## MKI67 Marker of proliferation Ki-67, Chlorocebus sabaeus [A0A0D9QWP1]

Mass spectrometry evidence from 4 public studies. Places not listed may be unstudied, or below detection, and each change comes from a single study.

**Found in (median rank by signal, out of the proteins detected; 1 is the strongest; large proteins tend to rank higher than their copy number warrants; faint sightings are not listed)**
- Vero E6 cells (Chlorocebus sabaeus with Severe acute respiratory syndrome coronavirus 2) | #55 of 4400 (3 studies, 37 to 1100)
- Vero E6 cells | #70 of 5100 (2 studies, 27 to 110)
- COS-7 cells | #580 of 7900 (1 study)